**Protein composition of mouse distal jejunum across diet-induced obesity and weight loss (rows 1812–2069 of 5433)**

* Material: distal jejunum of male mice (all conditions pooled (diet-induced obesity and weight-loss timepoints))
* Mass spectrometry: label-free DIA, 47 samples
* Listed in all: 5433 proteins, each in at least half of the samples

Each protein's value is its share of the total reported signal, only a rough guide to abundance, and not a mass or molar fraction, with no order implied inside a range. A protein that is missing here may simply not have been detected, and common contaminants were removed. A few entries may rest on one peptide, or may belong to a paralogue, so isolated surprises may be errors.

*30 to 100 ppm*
gene,accession,protein
Abcb8,Q9CXJ4,Mitochondrial potassium channel ATP-binding subunit
Abcf2,Q99LE6,ATP-binding cassette sub-family F member 2
Acaa1a,Q921H8,"3-ketoacyl-CoA thiolase A, peroxisomal"
Acot11,Q8VHQ9,Acyl-coenzyme A thioesterase 11
Acox3,Q9EPL9,Peroxisomal acyl-coenzyme A oxidase 3
Acp5,Q05117,Tartrate-resistant acid phosphatase type 5
Actbl2,Q8BFZ3,Beta-actin-like protein 2
Add3,Q9QYB5,Gamma-adducin
Afdn,Q9QZQ1,Afadin
Afg3l2,Q8JZQ2,Mitochondrial inner membrane m-AAA protease component AFG3L2
Aga,Q64191,N(4)-(beta-N-acetylglucosaminyl)-L-asparaginase
Agk,Q9ESW4,"Acylglycerol kinase, mitochondrial"
Agmo,Q8BS35,Alkylglycerol monooxygenase
Ago1,Q8CJG1,Protein argonaute-1
Aimp2,Q8R010,Aminoacyl tRNA synthase complex-interacting multifunctional protein 2
Akr1b8,P45377,Aldose reductase-related protein 2
Alg10b,Q3UGP8,"Dol-P-Glc:Glc(2)Man(9)GlcNAc(2)-PP-Dol alpha-1,2-glucosyltransferase"
Alg5,Q9DB25,Dolichyl-phosphate beta-glucosyltransferase
Amph,Q7TQF7,Amphiphysin
Ap1m2,Q9WVP1,AP-1 complex subunit mu-2
Ap3b1,Q9Z1T1,AP-3 complex subunit beta-1
Ap3m1,Q9JKC8,AP-3 complex subunit mu-1
Arf5,P84084,ADP-ribosylation factor 5
Arid1a,A2BH40,AT-rich interactive domain-containing protein 1A
Asns,Q61024,Asparagine synthetase [glutamine-hydrolyzing]
Atp5mc2/Atp5mc3/Atp5mc1,P56383,"ATP synthase F(0) complex subunit C2, mitochondrial"
Atp6v0d1,P51863,V-type proton ATPase subunit d 1
Atp6v1h,Q8BVE3,V-type proton ATPase subunit H
Azgp1,Q64726,Zinc-alpha-2-glycoprotein
Bax,Q07813,Apoptosis regulator BAX
Bet1,O35623,BET1 homolog
C1qc,Q02105,Complement C1q subcomponent subunit C
C4b,P01029,Complement C4-B
Calb2,Q08331,Calretinin
Carmil1,Q6EDY6,F-actin-uncapping protein LRRC16A
Cask,O70589,Peripheral plasma membrane protein CASK
Cavin2,Q63918,Caveolae-associated protein 2
Cbx3,P23198,Chromobox protein homolog 3
Ccdc22,Q9JIG7,Coiled-coil domain-containing protein 22
Cd48,P18181,CD48 antigen
Cd74,P04441,H-2 class II histocompatibility antigen gamma chain
Celf1,P28659,CUGBP Elav-like family member 1
Cenpe,Q6RT24,Centromere-associated protein E
Cenpv,Q9CXS4,Centromere protein V
Cfb,P04186,Complement factor B
Cfl2,P45591,Cofilin-2
Chmp1b1,Q99LU0,Charged multivesicular body protein 1B1
Chordc1,Q9D1P4,Cysteine and histidine-rich domain-containing protein 1
Ckm,P07310,Creatine kinase M-type
Cln5,Q3UMW8,Bis(monoacylglycero)phosphate synthase CLN5
Clpp,O88696,"ATP-dependent Clp protease proteolytic subunit, mitochondrial"
Clta,O08585,Clathrin light chain A
Cluh,Q5SW19,Clustered mitochondria protein homolog
Clybl,Q8R4N0,"Citramalyl-CoA lyase, mitochondrial"
Col3a1,P08121,Collagen alpha-1(III) chain
Commd7,Q8BG94,COMM domain-containing protein 7
Cops3,O88543,COP9 signalosome complex subunit 3
Cops5,O35864,COP9 signalosome complex subunit 5
Coq7,P97478,"NADPH-dependent 3-demethoxyubiquinone 3-hydroxylase, mitochondrial"
Coq9,Q8K1Z0,"Ubiquinone biosynthesis protein COQ9, mitochondrial"
Coro1a,O89053,Coronin-1A
Cox6a1,P43024,"Cytochrome c oxidase subunit 6A1, mitochondrial"
Cpe,Q00493,Carboxypeptidase E
Cspg4,Q8VHY0,Chondroitin sulfate proteoglycan 4
Cstf2,Q8BIQ5,Cleavage stimulation factor subunit 2
Ctr9,Q62018,RNA polymerase-associated protein CTR9 homolog
Ctso,Q8BM88,Cathepsin O
Cyba,Q61462,Cytochrome b-245 light chain
Cybb,Q61093,NADPH oxidase 2
Cygb,Q9CX80,Cytoglobin
Cyp3a25,O09158,Cytochrome P450 3A25
Dbnl,Q62418,Drebrin-like protein
Dctn5,Q9QZB9,Dynactin subunit 5
Dcun1d1,Q9QZ73,DCN1-like protein 1
Ddx3x,Q62167,ATP-dependent RNA helicase DDX3X
Dhcr7,O88455,7-dehydrocholesterol reductase
Dnajc2,P54103,DnaJ homolog subfamily C member 2
Dolpp1,Q9JMF7,Dolichyldiphosphatase 1
Dpysl3,Q62188,Dihydropyrimidinase-related protein 3
Egfr,Q01279,Epidermal growth factor receptor
Eif3l,Q8QZY1,Eukaryotic translation initiation factor 3 subunit L
Eif4e2,Q8BMB3,Eukaryotic translation initiation factor 4E type 2
Elob,P62869,Elongin-B
Emc1,Q8C7X2,ER membrane protein complex subunit 1
Eml1,Q05BC3,Echinoderm microtubule-associated protein-like 1
Endod1,Q8C522,Endonuclease domain-containing 1 protein
Enpp1,P06802,Ectonucleotide pyrophosphatase/phosphodiesterase family member 1
Ephb2,P54763,Ephrin type-B receptor 2
Eps15,P42567,Epidermal growth factor receptor substrate 15
Fam162a,Q9D6U8,Protein FAM162A
Farp2,Q91VS8,"FERM, ARHGEF and pleckstrin domain-containing protein 2"
Fbxo3,Q9DC63,F-box only protein 3
Fcho2,Q3UQN2,F-BAR domain only protein 2
Fhl1,P97447,Four and a half LIM domains protein 1
Fmo5,P97872,Flavin-containing monooxygenase 5
Fntb,Q8K2I1,Protein farnesyltransferase subunit beta
FRRS1,Q8K385,Ferric-chelate reductase 1
Fubp1,Q91WJ8,Far upstream element-binding protein 1
Fzd7,Q61090,Frizzled-7
Gar1,Q9CY66,H/ACA ribonucleoprotein complex subunit 1
Gca,Q8VC88,Grancalcin
Ggh,Q9Z0L8,Gamma-glutamyl hydrolase
Gls,D3Z7P3,"Glutaminase kidney isoform, mitochondrial"
Glul,P15105,Glutamine synthetase
Gnpda2,Q9CRC9,Glucosamine-6-phosphate deaminase 2
Golm1,Q91XA2,Golgi membrane protein 1
Golt1a,Q9DCQ3,Vesicle transport protein GOT1A
Gp2,Q9D733,Pancreatic secretory granule membrane major glycoprotein GP2
Gsk3b,Q9WV60,Glycogen synthase kinase-3 beta
Has1,Q61647,Hyaluronan synthase 1
Hdac1,O09106,Histone deacetylase 1
Hnrnpul2,Q00PI9,Heterogeneous nuclear ribonucleoprotein U-like protein 2
Hp1bp3,Q3TEA8,Heterochromatin protein 1-binding protein 3
Hpcal1,P62748,Hippocalcin-like protein 1
Hsbp1,Q9CQZ1,Heat shock factor-binding protein 1
Huwe1,Q7TMY8,E3 ubiquitin-protein ligase HUWE1
Hyou1,Q9JKR6,Hypoxia up-regulated protein 1
Ide,Q9JHR7,Insulin-degrading enzyme
Idh2,P54071,"Isocitrate dehydrogenase [NADP], mitochondrial"
Idh3g,P70404,"Isocitrate dehydrogenase [NAD] subunit gamma 1, mitochondrial"
Ifitm2,Q99J93,Interferon-induced transmembrane protein 2
Iglc3,P01845,Ig lambda-3 chain C region
Ilf2,Q9CXY6,Interleukin enhancer-binding factor 2
Itih1,Q61702,Inter-alpha-trypsin inhibitor heavy chain H1
Ivns1abp,Q920Q8,Influenza virus NS1A-binding protein homolog
Jam3,Q9D8B7,Junctional adhesion molecule C
Kcnab2,P62482,Voltage-gated potassium channel subunit beta-2
Kctd5,Q8VC57,BTB/POZ domain-containing protein KCTD5
Kdsr,Q6GV12,3-ketodihydrosphingosine reductase
Kif5b,Q61768,Kinesin-1 heavy chain
Kin,Q8K339,DNA/RNA-binding protein KIN17
Kpna4,O35343,Importin subunit alpha-3
Lama1,P19137,Laminin subunit alpha-1
Lgalsl,Q8VED9,Galectin-related protein
Lin7a,Q8JZS0,Protein lin-7 homolog A
Lin7c,O88952,Protein lin-7 homolog C
Lmod1,Q8BVA4,Leiomodin-1
Lonp1,Q8CGK3,"Lon protease homolog, mitochondrial"
Lpar1,P61793,Lysophosphatidic acid receptor 1
Lrrc47,Q505F5,Leucine-rich repeat-containing protein 47
Ltbp4,Q8K4G1,Latent-transforming growth factor beta-binding protein 4
Ly6d,P35459,Lymphocyte antigen 6D
Magt1,Q9CQY5,Dolichyl-diphosphooligosaccharide--protein glycosyltransferase subunit MAGT1
Man1a2,P39098,"Mannosyl-oligosaccharide 1,2-alpha-mannosidase IB"
Marchf5,Q3KNM2,E3 ubiquitin-protein ligase MARCHF5
Mecr,Q9DCS3,"Enoyl-[acyl-carrier-protein] reductase, mitochondrial"
Mfsd10,Q9D2V8,Major facilitator superfamily domain-containing protein 10
Mgat4a,Q812G0,"Alpha-1,3-mannosyl-glycoprotein 4-beta-N-acetylglucosaminyltransferase A"
Mia2,Q91ZV0,Melanoma inhibitory activity protein 2
Mocs2,Q9Z224,Molybdopterin synthase sulfur carrier subunit
Mogs,Q80UM7,Mannosyl-oligosaccharide glucosidase
Mpc2,Q9D023,Mitochondrial pyruvate carrier 2
Mrc1,Q61830,Macrophage mannose receptor 1
mt-Co3,P00416,Cytochrome c oxidase subunit 3
Mtnd5,P03921,NADH-ubiquinone oxidoreductase chain 5
Mzb1,Q9D8I1,Marginal zone B- and B1-cell-specific protein
Nceh1,Q8BLF1,Neutral cholesterol ester hydrolase 1
Ndufab1,Q9CR21,"Acyl carrier protein, mitochondrial"
Ndufb4,Q9CQC7,NADH dehydrogenase [ubiquinone] 1 beta subcomplex subunit 4
Nit1,Q8VDK1,Deaminated glutathione amidase
Nmnat1,Q9EPA7,Nicotinamide/nicotinic acid mononucleotide adenylyltransferase 1
Noc3l,Q8VI84,Nucleolar complex protein 3 homolog
Nudt21,Q9CQF3,Cleavage and polyadenylation specificity factor subunit 5
Oas1a,P11928,2'-5'-oligoadenylate synthase 1A
Oxct1,Q9D0K2,"Succinyl-CoA:3-ketoacid coenzyme A transferase 1, mitochondrial"
P01660,P01660,Ig kappa chain V-III region PC 3741/TEPC 111
P01806,P01806,Ig heavy chain V region 441
P18525,P18525,Ig heavy chain V region 5-84
Papss1,Q60967,Bifunctional 3'-phosphoadenosine 5'-phosphosulfate synthase 1
Pccb,Q99MN9,"Propionyl-CoA carboxylase beta chain, mitochondrial"
Pcna,P17918,Proliferating cell nuclear antigen
Pdgfc,Q8CI19,Platelet-derived growth factor C
Pip4k2c,Q91XU3,Phosphatidylinositol 5-phosphate 4-kinase type-2 gamma
Pla2g12b,Q99P27,Group XIIB secretory phospholipase A2-like protein
Pnkp,Q9JLV6,Bifunctional polynucleotide phosphatase/kinase
Pnpt1,Q8K1R3,"Polyribonucleotide nucleotidyltransferase 1, mitochondrial"
Polr2c,P97760,DNA-directed RNA polymerase II subunit RPB3
Ppp2r5e,Q61151,Serine/threonine-protein phosphatase 2A 56 kDa regulatory subunit epsilon isoform
Ppp6c,Q9CQR6,Serine/threonine-protein phosphatase 6 catalytic subunit
Ppp6r2,Q8R3Q2,Serine/threonine-protein phosphatase 6 regulatory subunit 2
Prkar2a,P12367,cAMP-dependent protein kinase type II-alpha regulatory subunit
Prkar2b,P31324,cAMP-dependent protein kinase type II-beta regulatory subunit
Prkcb,P68404,Protein kinase C beta type
Prkcd,P28867,Protein kinase C delta type
Prkg1,P0C605,cGMP-dependent protein kinase 1
Psmd13,Q9WVJ2,26S proteasome non-ATPase regulatory subunit 13
Psme1,P97371,Proteasome activator complex subunit 1
Psmg1,Q9JK23,Proteasome assembly chaperone 1
Psmg2,Q9EST4,Proteasome assembly chaperone 2
Pxdn,Q3UQ28,Peroxidasin homolog
Pygl,Q9ET01,"Glycogen phosphorylase, liver form"
Qpctl,Q8BH73,Glutaminyl-peptide cyclotransferase-like protein
Rab14,Q91V41,Ras-related protein Rab-14
Rbbp7,Q60973,Histone-binding protein RBBP7
Rdh16,O54909,Retinol dehydrogenase 16
Rmdn1,Q9DCV4,Regulator of microtubule dynamics protein 1
Rnase4,Q9JJH1,Ribonuclease 4
Rnasel,Q05921,2-5A-dependent ribonuclease
Rnf128,Q9D304,E3 ubiquitin-protein ligase RNF128
Rps6ka3,P18654,Ribosomal protein S6 kinase alpha-3
Rtn4ip1,Q924D0,"NAD(P)H oxidoreductase RTN4IP1, mitochondrial"
Sco1,Q5SUC9,"Protein SCO1 homolog, mitochondrial"
Scp2,P32020,Sterol carrier protein 2
Sec63,Q8VHE0,Translocation protein SEC63 homolog
Sephs2,P97364,"Selenide, water dikinase 2"
Serpind1,P49182,Heparin cofactor 2
Sf3b1,Q99NB9,Splicing factor 3B subunit 1
Sgce,O70258,Epsilon-sarcoglycan
Shroom3,Q9QXN0,Protein Shroom3
Sirpa,P97797,Tyrosine-protein phosphatase non-receptor type substrate 1
Slc12a2,P55012,Solute carrier family 12 member 2
Slc12a7,Q9WVL3,Solute carrier family 12 member 7
Slc16a1,P53986,Monocarboxylate transporter 1
Slc25a20,Q9Z2Z6,Mitochondrial carnitine/acylcarnitine carrier protein
Slc25a45,Q8CFJ7,Solute carrier family 25 member 45
Slc31a1,Q8K211,High affinity copper uptake protein 1
Slc35b1,P97858,Solute carrier family 35 member B1
Slc35d1,A2AKQ0,Nucleotide sugar transporter SLC35D1
Slc67a1,Q78KK3,Solute carrier family 22 member 18
Slc7a8,Q9QXW9,Large neutral amino acids transporter small subunit 2
Smarca1,Q6PGB8,SWI/SNF-related matrix-associated actin-dependent regulator of chromatin subfamily A member 1
Snrpa,Q62189,U1 small nuclear ribonucleoprotein A
Sorbs1,Q62417,Sorbin and SH3 domain-containing protein 1
Sorbs2,Q3UTJ2,Sorbin and SH3 domain-containing protein 2
Spryd7,Q3TFQ1,SPRY domain-containing protein 7
Sptlc1,O35704,Serine palmitoyltransferase 1
Src,P05480,Proto-oncogene tyrosine-protein kinase Src
Srp14,P16254,Signal recognition particle 14 kDa protein
Srpra,Q9DBG7,Signal recognition particle receptor subunit alpha
Srsf1,Q6PDM2,Serine/arginine-rich splicing factor 1
Stx18,Q8VDS8,Syntaxin-18
Sugt1,Q9CX34,Protein SGT1 homolog
Sumf2,Q8BPG6,Inactive C-alpha-formylglycine-generating enzyme 2
Sun1,Q9D666,SUN domain-containing protein 1
Supt16h,Q920B9,FACT complex subunit SPT16
Surf1,P09925,Surfeit locus protein 1
Synpo2,Q91YE8,Synaptopodin-2
Syvn1,Q9DBY1,E3 ubiquitin-protein ligase synoviolin
Tbrg4,Q91YM4,FAST kinase domain-containing protein 4
Tln2,Q71LX4,Talin-2
Tlr3,Q99MB1,Toll-like receptor 3
Tmem205,Q91XE8,Transmembrane protein 205
Tmem30a,Q8VEK0,Cell cycle control protein 50A
Tmem45b,Q8VCZ2,Transmembrane protein 45B
Trappc2l,Q9JME7,Trafficking protein particle complex subunit 2-like protein
Trappc3,O55013,Trafficking protein particle complex subunit 3
Trim28,Q62318,Transcription intermediary factor 1-beta
Tspan7,Q62283,Tetraspanin-7
Tst,P52196,Thiosulfate sulfurtransferase
Ube2n,P61089,Ubiquitin-conjugating enzyme E2 N
Uggt1,Q6P5E4,UDP-glucose:glycoprotein glucosyltransferase 1
Uprt,B1AVZ0,Uracil phosphoribosyltransferase homolog
Vamp5,Q9Z2P8,Vesicle-associated membrane protein 5
Vrk1,Q80X41,Serine/threonine-protein kinase VRK1
Wdr77,Q99J09,Methylosome protein WDR77
Yipf3,Q3UDR8,Protein YIPF3
Ythdf3,Q8BYK6,YTH domain-containing family protein 3
Zbtb8os,Q505B7,Protein archease